== Bacteroides thetaiotaomicron BT_3348 (Putative unsaturated glucuronyl hydrolase) ==

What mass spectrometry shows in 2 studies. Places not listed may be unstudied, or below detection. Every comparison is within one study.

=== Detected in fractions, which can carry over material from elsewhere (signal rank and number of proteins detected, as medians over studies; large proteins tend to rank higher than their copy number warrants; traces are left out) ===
- cultured cells, membranes | #810 of 3200 (1 study)

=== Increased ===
- egg-white protein vs glucose as sole carbon source — Bacteroides thetaiotaomicron VPI-5482 cultures in minimal medium — 3.1-fold (n=3)
- mucin vs glucose as sole carbon source — Bacteroides thetaiotaomicron VPI-5482 cultures in minimal medium — 45-fold (n=3)